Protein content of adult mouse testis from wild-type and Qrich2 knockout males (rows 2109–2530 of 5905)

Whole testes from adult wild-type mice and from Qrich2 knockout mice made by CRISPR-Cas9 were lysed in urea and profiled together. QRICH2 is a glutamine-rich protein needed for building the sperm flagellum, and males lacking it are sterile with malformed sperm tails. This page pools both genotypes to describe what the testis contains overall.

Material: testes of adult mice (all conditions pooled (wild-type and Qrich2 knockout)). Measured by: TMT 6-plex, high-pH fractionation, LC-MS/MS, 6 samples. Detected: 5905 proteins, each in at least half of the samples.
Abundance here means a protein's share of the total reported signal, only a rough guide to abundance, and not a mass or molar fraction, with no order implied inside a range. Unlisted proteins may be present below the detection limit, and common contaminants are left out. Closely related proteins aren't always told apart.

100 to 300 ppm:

| gene | description |
| --- | --- |
| 1700013H16Rik | RIKEN cDNA 1700013H16 gene |
| 2810408A11Rik | Uncharacterized protein |
| Abhd10 | Palmitoyl-protein thioesterase ABHD10, mitochondrial |
| Abhd14a | Protein ABHD14A |
| Abhd4 | (Lyso)-N-acylphosphatidylethanolamine lipase |
| Acadsb | Short/branched chain specific acyl-CoA dehydrogenase, mitochondrial |
| Acbd3 | Golgi resident protein GCP60 |
| Acbd6 | Acyl-CoA-binding domain-containing protein 6 |
| Acp1 | Low molecular weight phosphotyrosine protein phosphatase |
| Actn3 | Alpha-actinin-3 |
| Actrt3 | Actin-related protein T3 |
| Acy1 | Aminoacylase-1 |
| Adam4 | A disintegrin and metallopeptidase domain 4 |
| Aga | N(4)-(beta-N-acetylglucosaminyl)-L-asparaginase |
| Aimp2 | Aminoacyl tRNA synthase complex-interacting multifunctional protein 2 |
| Ak9 | Adenylate kinase 9 |
| Akap1 | A-kinase anchor protein 1, mitochondrial |
| Aldh16a1 | Aldehyde dehydrogenase family 16 member A1 |
| Aldh1a7 | Aldehyde dehydrogenase, cytosolic 1 |
| Aldoc | Fructose-bisphosphate aldolase C |
| Amacr | Alpha-methylacyl-CoA racemase |
| Amhr2 | Anti-Muellerian hormone type-2 receptor |
| Anln | Anillin |
| Anxa3 | Annexin A3 |
| Apip | Methylthioribulose-1-phosphate dehydratase |
| Aqr | RNA helicase aquarius |
| Arf4 | ADP-ribosylation factor 4 |
| As3mt | Arsenite methyltransferase |
| Aspn | Asporin |
| Atxn3 | Ataxin-3 |
| Bbs7 | BBSome complex member BBS7 |
| Bltp3b | Bridge-like lipid transfer protein family member 3B |
| Bod1l | Biorientation of chromosomes in cell division protein 1-like 1 |
| Brdt | Bromodomain testis-specific protein |
| Bsg | Basigin |
| Btf3 | Transcription factor BTF3 |
| C1qbp | Complement component 1 Q subcomponent-binding protein, mitochondrial |
| C4b/C4a | Complement C4-B |
| C7 | Complement component C7 |
| Cav1 | Caveolin-1 |
| Cbl | E3 ubiquitin-protein ligase CBL |
| Cbr2 | Carbonyl reductase [NADPH] 2 |
| Cbr3 | Carbonyl reductase [NADPH] 3 |
| Cbx5 | Chromobox protein homolog 5 |
| Ccdc124 | Coiled-coil domain-containing protein 124 |
| Ccdc54 | Coiled-coil domain-containing protein 54 |
| Ccdc61 | Centrosomal protein CCDC61 |
| Ccdc65 | Dynein regulatory complex subunit 2 |
| Ccdc9 | Coiled-coil domain-containing protein 9 |
| Cd34 | Hematopoietic progenitor cell antigen CD34 |
| Cdc23 | Cell division cycle protein 23 homolog |
| Celf2 | CUGBP Elav-like family member 2 |
| Cep170b | Centrosomal protein of 170 kDa protein B |
| Cfap45 | Cilia- and flagella-associated protein 45 |
| Cfap70 | Cilia- and flagella-associated protein 70 |
| Clasp2 | CLIP-associating protein 2 |
| Clpx | ATP-dependent clpX-like chaperone, mitochondrial |
| Clybl | Citramalyl-CoA lyase, mitochondrial |
| Cmbl | Carboxymethylenebutenolidase homolog |
| Cnn1 | Calponin-1 |
| Cnpy2 | Protein canopy homolog 2 |
| Colgalt1 | Procollagen galactosyltransferase 1 |
| Cope | Coatomer subunit epsilon |
| Cox17 | Cytochrome c oxidase copper chaperone |
| Cpne1 | Copine-1 |
| Crisp2 | Cysteine-rich secretory protein 2 |
| Cstf1 | Cleavage stimulation factor subunit 1 |
| Cul9 | Cullin-9 |
| Cwc15 | Spliceosome-associated protein CWC15 homolog |
| Cyb5a | Cytochrome b5 |
| Cyfip1 | Cytoplasmic FMR1-interacting protein 1 |
| Cypt12 | Cysteine-rich perinuclear theca 12 |
| Dbnl | Drebrin-like protein |
| Ddx19a | ATP-dependent RNA helicase DDX19A |
| Decr1 | 2,4-dienoyl-CoA reductase [(3E)-enoyl-CoA-producing], mitochondrial |
| Dek | Protein DEK |
| Dgke | Diacylglycerol kinase epsilon |
| Dhrs7 | Dehydrogenase/reductase SDR family member 7 |
| Dhrs7b | Dehydrogenase/reductase SDR family member 7B |
| Dhx58 | ATP-dependent RNA helicase DHX58 |
| Dmxl2 | DmX-like protein 2 |
| Dnaaf10 | Dynein axonemal assembly factor 10 |
| Dnah12 |  |
| Dnai4 | Dynein axonemal intermediate chain 4 |
| Donson | Protein downstream neighbor of Son |
| Dpep1 | Dipeptidase 1 |
| Dpy19l2 | Probable C-mannosyltransferase DPY19L2 |
| Dr1 | Protein Dr1 |
| Dync2i1 | Cytoplasmic dynein 2 intermediate chain 1 |
| Edc3 | Enhancer of mRNA-decapping protein 3 |
| Edf1 | Endothelial differentiation-related factor 1 |
| Efl1 | Elongation factor-like GTPase 1 |
| Eif4e | Eukaryotic translation initiation factor 4E |
| Emc1 | ER membrane protein complex subunit 1 |
| Emc8 | ER membrane protein complex subunit 8 |
| Eml4 | Echinoderm microtubule-associated protein-like 4 |
| Enoph1 | Enolase-phosphatase E1 |
| Ensa | Alpha-endosulfine |
| Entpd2 | Ectonucleoside triphosphate diphosphohydrolase 2 |
| Eps15l1 | Epidermal growth factor receptor substrate 15-like 1 |
| Esd | S-formylglutathione hydrolase |
| Faah | Fatty-acid amide hydrolase 1 |
| Fam136a | Protein FAM136A |
| Fam209 | Protein FAM209 |
| Fam91a1 | Protein FAM91A1 |
| Fank1 | Fibronectin type 3 and ankyrin repeat domains 1 protein |
| Fhip2a | FHF complex subunit HOOK interacting protein 2A |
| Fhl5 | Four and a half LIM domains protein 5 |
| Fkbp1a | Peptidyl-prolyl cis-trans isomerase FKBP1A |
| Fkbp9 | Peptidyl-prolyl cis-trans isomerase FKBP9 |
| Fkbpl | FK506-binding protein-like |
| Fmr1 | Fragile X messenger ribonucleoprotein 1 |
| Folr1 | Folate receptor alpha |
| Fundc2b | FUN14 domain containing 2B |
| G6pd2 | Glucose-6-phosphate 1-dehydrogenase 2 |
| Gabarapl1 | Gamma-aminobutyric acid receptor-associated protein-like 1 |
| Gas7 | Growth arrest-specific protein 7 |
| Gclc | Glutamate--cysteine ligase catalytic subunit |
| Gdi1 | Rab GDP dissociation inhibitor alpha |
| Gemin5 | Gem-associated protein 5 |
| Gfm1 | Elongation factor G, mitochondrial |
| Glb1 | Beta-galactosidase |
| Glb1l3 | Beta-galactosidase-1-like protein 3 |
| Gnao1 | Guanine nucleotide-binding protein G(o) subunit alpha |
| Gnas | Guanine nucleotide-binding protein G(s) subunit alpha isoforms short |
| Gns | N-acetylglucosamine-6-sulfatase |
| Gpat2 | Glycerol-3-phosphate acyltransferase 2, mitochondrial |
| Grb2 | Growth factor receptor-bound protein 2 |
| Grn | Granulins |
| Gss | Glutathione synthetase |
| Gsto1 | Glutathione S-transferase omega-1 |
| Gstz1 | Maleylacetoacetate isomerase |
| Gtpbp1 | GTP-binding protein 1 |
| Gtsf2 | Gametocyte specific factor 2 |
| Guk1 | Guanylate kinase |
| H2ac20/Hist2h2aa1 | Histone H2A type 2-C |
| Hars2 | Histidine--tRNA ligase, mitochondrial |
| Hemgn | Hemogen |
| Hsd17b10 | 3-hydroxyacyl-CoA dehydrogenase type-2 |
| Igf2bp3 | Insulin-like growth factor 2 mRNA-binding protein 3 |
| Inpp1 | Inositol polyphosphate 1-phosphatase |
| IntS13 | Integrator complex subunit 13 |
| Iqcg | Dynein regulatory complex protein 9 |
| Isoc2a | Isochorismatase domain-containing protein 2A |
| Itih1 | Inter-alpha-trypsin inhibitor heavy chain H1 |
| Itih4 | Inter alpha-trypsin inhibitor, heavy chain 4 |
| Izumo4 | Izumo sperm-egg fusion protein 4 |
| Katnal1 | Katanin p60 ATPase-containing subunit A-like 1 |
| Kctd12 | BTB/POZ domain-containing protein KCTD12 |
| Kif23 | Kinesin-like protein KIF23 |
| Klc4 | Kinesin light chain 4 |
| Kntc1 | Kinetochore-associated protein 1 |
| Lcmt1 | Leucine carboxyl methyltransferase 1 |
| Lrrc23 | Leucine-rich repeat-containing protein 23 |
| Lrrc37a | Leucine rich repeat containing 37A |
| Lsg1 | Large subunit GTPase 1 homolog |
| Lsm6 | U6 snRNA-associated Sm-like protein LSm6 |
| Lss | Lanosterol synthase |
| Maco1 | Macoilin |
| Maob | Amine oxidase [flavin-containing] B |
| Mapkbp1 | Mitogen-activated protein kinase-binding protein 1 |
| Mark2 | Serine/threonine-protein kinase MARK2 |
| Mccc1 | Methylcrotonoyl-CoA carboxylase subunit alpha, mitochondrial |
| Mecr | Enoyl-[acyl-carrier-protein] reductase, mitochondrial |
| Meioc | Meiosis-specific coiled-coil domain-containing protein MEIOC |
| Metap1 | Methionine aminopeptidase 1 |
| Mfn1 | Mitofusin-1 |
| Mns1 | Meiosis-specific nuclear structural protein 1 |
| Mogs | Mannosyl-oligosaccharide glucosidase |
| Morc3 | MORC family CW-type zinc finger protein 3 |
| Mre11 | Double-strand break repair protein MRE11 |
| Mrpl11 | Large ribosomal subunit protein uL11m |
| Ms4a14 | Membrane-spanning 4-domains, subfamily A, member 14 |
| Msh6 | DNA mismatch repair protein Msh6 |
| Mtap | S-methyl-5'-thioadenosine phosphorylase |
| Mtpn | Myotrophin |
| Myg1 | MYG1 exonuclease |
| Myo1c | Unconventional myosin-Ic |
| Myo5a | Unconventional myosin-Va |
| Naa50 | N-alpha-acetyltransferase 50 |
| Napa | Alpha-soluble NSF attachment protein |
| Ncstn | Nicastrin |
| Ndufa13 | NADH dehydrogenase [ubiquinone] 1 alpha subcomplex subunit 13 |
| Ndufa5 | NADH dehydrogenase [ubiquinone] 1 alpha subcomplex subunit 5 |
| Ndufs5 | NADH dehydrogenase [ubiquinone] iron-sulfur protein 5 |
| Nek9 | Serine/threonine-protein kinase Nek9 |
| Nelfb | Negative elongation factor B |
| Nherf1 | Na(+)/H(+) exchange regulatory cofactor NHE-RF1 |
| Nipbl | Nipped-B-like protein |
| Npc2 | NPC intracellular cholesterol transporter 2 |
| Nsmce1 | Non-structural maintenance of chromosomes element 1 homolog |
| Nt5c3a | Cytosolic 5'-nucleotidase 3A |
| Nt5c3b | 7-methylguanosine phosphate-specific 5'-nucleotidase |
| Nt5e | 5'-nucleotidase |
| Nudt16l1 | Tudor-interacting repair regulator protein |
| Nufip2 | FMR1-interacting protein NUFIP2 |
| Nup133 | Nuclear pore complex protein Nup133 |
| Nup214 | Nuclear pore complex protein Nup214 |
| Nup62 | Nuclear pore glycoprotein p62 |
| Ociad1 | OCIA domain-containing protein 1 |
| Odad4 | Outer dynein arm-docking complex subunit 4 |
| Osbpl8 | Oxysterol-binding protein-related protein 8 |
| Osbpl9 | Oxysterol-binding protein-related protein 9 |
| Otub2 | Ubiquitin thioesterase OTUB2 |
| Oxsm | 3-oxoacyl-[acyl-carrier-protein] synthase, mitochondrial |
| Pacc1 | Proton-activated chloride channel |
| Paf1 | RNA polymerase II-associated factor 1 homolog |
| Pak2 | Serine/threonine-protein kinase PAK 2 |
| Pam16 | Mitochondrial import inner membrane translocase subunit TIM16 |
| Pank4 | 4'-phosphopantetheine phosphatase |
| Papola | Poly(A) polymerase alpha |
| Pdlim1 | PDZ and LIM domain protein 1 |
| Pdlim3 | PDZ and LIM domain protein 3 |
| Pds5a | Sister chromatid cohesion protein PDS5 homolog A |
| Pdzk1 | Na(+)/H(+) exchange regulatory cofactor NHE-RF3 |
| Phf5a | PHD finger-like domain-containing protein 5A |
| Pi4ka | Phosphatidylinositol 4-kinase alpha |
| Pigk | GPI-anchor transamidase |
| Pkn2 | Serine/threonine-protein kinase N2 |
| Plekho2 | Pleckstrin homology domain-containing family O member 2 |
| Pnisr | Arginine/serine-rich protein PNISR |
| Pold3 | DNA polymerase delta subunit 3 |
| Pon3 | Serum paraoxonase/lactonase 3 |
| Ppp1r13l | RelA-associated inhibitor |
| Ppp3ca | Protein phosphatase 3 catalytic subunit alpha |
| Ppp6r2 | Serine/threonine-protein phosphatase 6 regulatory subunit 2 |
| Prcp | Lysosomal Pro-X carboxypeptidase |
| Prelp | Prolargin |
| Prp4k | Serine/threonine-protein kinase PRP4 homolog |
| Prpf4 | U4/U6 small nuclear ribonucleoprotein Prp4 |
| Prss21 | Testisin |
| Psmd10 | 26S proteasome non-ATPase regulatory subunit 10 |
| Ptgds | Prostaglandin-H2 D-isomerase |
| Ptpmt1 | Phosphatidylglycerophosphatase and protein-tyrosine phosphatase 1 |
| Ptpn1 | Tyrosine-protein phosphatase non-receptor type 1 |
| Rab31 | Ras-related protein Rab-31 |
| Rabgap1 | Rab GTPase-activating protein 1 |
| Rabl2 | Rab-like protein 2A |
| Rac1 | Ras-related C3 botulinum toxin substrate 1 |
| Rbm4 | RNA-binding protein 4 |
| Rbm46 | Probable RNA-binding protein 46 |
| Rbm6 | RNA binding protein |
| Rbm8a | RNA-binding protein 8A |
| Reps1 | RalBP1-associated Eps domain-containing protein 1 |
| Retreg2 | Reticulophagy regulator 2 |
| Rfc4 | Replication factor C subunit 4 |
| Rhog | Rho-related GTP-binding protein RhoG |
| Rnf114 | E3 ubiquitin-protein ligase RNF114 |
| Rpl15 | Large ribosomal subunit protein eL15 |
| Rpl17 | Large ribosomal subunit protein uL22 |
| Rpl19 | Large ribosomal subunit protein eL19 |
| Rpl34 | Large ribosomal subunit protein eL34 |
| Rpl38 | Large ribosomal subunit protein eL38 |
| Rpl7a | Large ribosomal subunit protein eL8 |
| Rplp2 | Large ribosomal subunit protein P2 |
| Rps29 | Small ribosomal subunit protein uS14 |
| Rps8 | Small ribosomal subunit protein eS8 |
| Rraga | Ras-related GTP-binding protein A |
| Safb2 | Scaffold attachment factor B2 |
| Sbf1 | Myotubularin-related protein 5 |
| Scaf4 | SR-related and CTD-associated factor 4 |
| Scaper | S phase cyclin A-associated protein in the ER |
| Sdr39u1 | Epimerase family protein SDR39U1 |
| Sec61b | Protein transport protein Sec61 subunit beta |
| Sec62 | Translocation protein SEC62 |
| Selenof | Selenoprotein F |
| Septin10 | Septin-10 |
| Serpinh1 | Serpin H1 |
| Setdb1 | Histone-lysine N-methyltransferase SETDB1 |
| Sf3b6 | Splicing factor 3B subunit 6 |
| Sfxn1 | Sideroflexin-1 |
| Sgpl1 | Sphingosine-1-phosphate lyase 1 |
| Sh3bgrl | Adapter Sh3bgrl |
| Slc38a10 | Solute carrier family 38 member 10 |
| Slc4a1ap | Solute carrier family 4 (anion exchanger), member 1, adaptor protein |
| Slirp | SRA stem-loop-interacting RNA-binding protein, mitochondrial |
| Slk | STE20-like serine/threonine-protein kinase |
| Slxl1 | Slx-like 1 |
| Smarca4 | SWI/SNF-related matrix-associated actin-dependent regulator of chromatin subfamily A member 4 |
| Smarcb1 | SWI/SNF-related matrix-associated actin-dependent regulator of chromatin subfamily B member 1 |
| Smc1a | Structural maintenance of chromosomes protein 1A |
| Smim23 | Small integral membrane protein 23 |
| Snrnp40 | U5 small nuclear ribonucleoprotein 40 kDa protein |
| Snrpc | U1 small nuclear ribonucleoprotein C |
| Sort1 | Sortilin |
| Spaca3 | Sperm acrosome membrane-associated protein 3 |
| Spaca5 | Sperm acrosome-associated protein 5 |
| Spag6 | Sperm-associated antigen 6 |
| Sparc | SPARC |
| Spata21 | Spermatogenesis-associated protein 21 |
| Spata6 | Spermatogenesis-associated protein 6 |
| Spice1 | Spindle and centriole-associated protein 1 |
| Spink2 | Serine protease inhibitor Kazal-type 2 |
| Srsf10 | Serine/arginine-rich splicing factor 10 |
| Srsf11 | Serine and arginine-rich splicing factor 11 |
| Stard10 | START domain-containing protein 10 |
| Stk25 | Serine/threonine-protein kinase 25 |
| Stom | Stomatin |
| Strbp | Spermatid perinuclear RNA-binding protein |
| Sts | Steryl-sulfatase |
| Suox | Sulfite oxidase, mitochondrial |
| Susd2 | Sushi domain-containing protein 2 |
| Syvn1 | E3 ubiquitin-protein ligase synoviolin |
| Taok1 | Serine/threonine-protein kinase TAO1 |
| Tcof1 | Treacle protein |
| Tdrp | 2610019F03Rik protein |
| Tfrc | Transferrin receptor protein 1 |
| Them4 | Acyl-coenzyme A thioesterase THEM4 |
| Timm50 | Mitochondrial import inner membrane translocase subunit TIM50 |
| Tm9sf4 | Transmembrane 9 superfamily member 4 |
| Tmem205 | Transmembrane protein 205 |
| Tmprss12 | Transmembrane protease serine 12 |
| Tmsb15a | Thymosin beta |
| Tollip | Toll-interacting protein |
| Tomm40 | Mitochondrial import receptor subunit TOM40 homolog |
| Top2b | DNA topoisomerase 2-beta |
| Tpd52l2 | Tumor protein D54 |
| Tpm4 | Tropomyosin alpha-4 chain |
| Trappc6b | Trafficking protein particle complex subunit 6B |
| Trip13 | Pachytene checkpoint protein 2 homolog |
| Trpd52l3 | Tumor protein D52-like 3 |
| Tsg101 | Tumor susceptibility gene 101 protein |
| Ttc5 | Tetratricopeptide repeat protein 5 |
| Tubg1/Tubg2 | Tubulin gamma-1 chain |
| Tusc3 | Dolichyl-diphosphooligosaccharide--protein glycosyltransferase subunit TUSC3 |
| Twf2 | Twinfilin-2 |
| Txlna | Alpha-taxilin |
| Txndc9 | Thioredoxin domain-containing protein 9 |
| Ube2z | Ubiquitin-conjugating enzyme E2 Z |
| Ubfd1 | Ubiquitin domain-containing protein UBFD1 |
| Ublcp1 | Ubiquitin-like domain-containing CTD phosphatase 1 |
| Ubqln1 | Ubiquilin-1 |
| Unc119 | Protein unc-119 homolog A |
| Urb1 | Nucleolar pre-ribosomal-associated protein 1 |
| Usp15 | Ubiquitin carboxyl-terminal hydrolase 15 |
| Usp26 | Ubiquitin carboxyl-terminal hydrolase 26 |
| Vamp3 | Vesicle-associated membrane protein 3 |
| Vipas39 | Spermatogenesis-defective protein 39 homolog |
| Vps18 | Vacuolar protein sorting-associated protein 18 homolog |
| Vps33b | Vacuolar protein sorting-associated protein 33B |
| Vps52 | Vacuolar protein sorting-associated protein 52 homolog |
| Vrk1 | Serine/threonine-protein kinase VRK1 |
| Vsig1 | V-set and immunoglobulin domain-containing protein 1 |
| Vwa5a | von Willebrand factor A domain-containing protein 5A |
| Wasl | Actin nucleation-promoting factor WASL |
| Wipf3 | WAS/WASL-interacting protein family member 3 |
| Wipi2 | WD repeat domain phosphoinositide-interacting protein 2 |
| Wwc2 | Protein WWC2 |
| Xpnpep3 | Xaa-Pro aminopeptidase 3 |
| Ywhag | 14-3-3 protein gamma |
| Zbbx | Zinc finger B-box domain-containing protein 1 |
| Zc3h15 | Zinc finger CCCH domain-containing protein 15 |
| Znf326 | DBIRD complex subunit ZNF326 |
| Znf330 | Zinc finger protein 330 |
| Znrd2 | Protein ZNRD2 |
| Zw10 | Centromere/kinetochore protein zw10 homolog |

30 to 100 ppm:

| gene name | protein |
| --- | --- |
| 4930453N24Rik | Uncharacterized protein C3orf38 homolog |
| Akap8l | A-kinase anchor protein 8-like |
| Aldh3a1 | Aldehyde dehydrogenase, dimeric NADP-preferring |
| Ankrd28 | Serine/threonine-protein phosphatase 6 regulatory ankyrin repeat subunit A |
| Ap3m1 | AP-3 complex subunit mu-1 |
| Arl1 | ADP-ribosylation factor-like protein 1 |
| Armc12 | Armadillo repeat-containing protein 12 |
| Atp1b3 | Sodium/potassium-transporting ATPase subunit beta-3 |
| Aven | Cell death regulator Aven |
| Bcas3 | BCAS3 microtubule associated cell migration factor |
| Cdk7 | Cyclin-dependent kinase 7 |
| Chn1 | N-chimaerin |
| Dazl | Deleted in azoospermia-like |
| Dhx36 | ATP-dependent DNA/RNA helicase DHX36 |
| Dnai2 | Dynein axonemal intermediate chain 2 |
| Efhd1 | EF-hand domain-containing protein D1 |
| Enthd1 | ENTH domain containing 1 |
| Exoc1 | Exocyst complex component 1 |
| Flad1 | FAD synthase |
| Fryl | FRY like transcription coactivator |
| Glb1l | Beta-galactosidase-1-like protein |
| Glo1 | Lactoylglutathione lyase |
| H6pd | GDH/6PGL endoplasmic bifunctional protein |
| Hip1r | Huntingtin-interacting protein 1-related protein |
| Hipk4 | Homeodomain-interacting protein kinase 4 |
| Hpcal1/Hpca | Hippocalcin-like protein 1 |
| Lamtor3 | Ragulator complex protein LAMTOR3 |
| Lclat1 | Lysocardiolipin acyltransferase 1 |
| Mindy3 | Ubiquitin carboxyl-terminal hydrolase MINDY-3 |
| Mipep | Mitochondrial intermediate peptidase |
| Mpc2 | Mitochondrial pyruvate carrier 2 |
| Mrpl12 | Large ribosomal subunit protein bL12m |
| Nadk2 | NAD kinase 2, mitochondrial |
| Nucb2 | Nucleobindin-2 |
| Ogt | UDP-N-acetylglucosamine--peptide N-acetylglucosaminyltransferase 110 kDa subunit |
| Olfr430 | Olfactory receptor |
| Pdcd6 | Programmed cell death protein 6 |
| Ppp4r2 | Serine/threonine-protein phosphatase 4 regulatory subunit 2 |
| Ptk2 | Focal adhesion kinase 1 |
| Pycr2 | Pyrroline-5-carboxylate reductase 2 |
| Q9D454 | Uncharacterized protein CXorf49 homolog |
| Rab21 | Ras-related protein Rab-21 |
| Rnf113a2 | RING finger protein 113A |
| Rras2 | Ras-related protein R-Ras2 |
| Saal1 | Protein SAAL1 |
| Samm50 | Sorting and assembly machinery component 50 homolog |
| Sec63 | Translocation protein SEC63 homolog |
| Serpinc1 | Antithrombin-III |
| Sh3bgrl3 | SH3 domain-binding glutamic acid-rich-like protein 3 |
| Slc16a7 | Monocarboxylate transporter 2 |
| Slc27a3 | Long-chain fatty acid transport protein 3 |
| Sorbs2 | Sorbin and SH3 domain-containing protein 2 |
| Src | Proto-oncogene tyrosine-protein kinase Src |
| Ssna1 | Microtubule nucleation factor SSNA1 |
| Sun2 | SUN domain-containing protein 2 |
| Tars2 | Threonine--tRNA ligase, mitochondrial |
| Tbl1xr1 | F-box-like/WD repeat-containing protein TBL1XR1 |
| Tcam1 | Intercellular adhesion molecule 1 |
| Tf | Serotransferrin |
| Trappc12 | Trafficking protein particle complex subunit 12 |
| Ttc38 | Tetratricopeptide repeat protein 38 |
| Ttc8 | Tetratricopeptide repeat protein 8 |
| Usp34 | Ubiquitin carboxyl-terminal hydrolase 34 |
| Wdr48 | WD repeat-containing protein 48 |
| Wdr70 | WD repeat-containing protein 70 |
| Wdr77 | Methylosome protein WDR77 |